**adk, Adenylate kinase, Vibrio parahaemolyticus**

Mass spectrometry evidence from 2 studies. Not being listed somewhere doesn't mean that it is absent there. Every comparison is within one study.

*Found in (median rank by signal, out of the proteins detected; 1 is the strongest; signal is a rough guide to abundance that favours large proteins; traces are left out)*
- biofilm; rank 110 of 1600 (1 study)
- cultured cells; rank 150 of 2200 (1 study)

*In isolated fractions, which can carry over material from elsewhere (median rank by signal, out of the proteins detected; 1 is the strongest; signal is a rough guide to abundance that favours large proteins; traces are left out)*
- cultured cells, culture medium; rank 130 of 790 (1 study)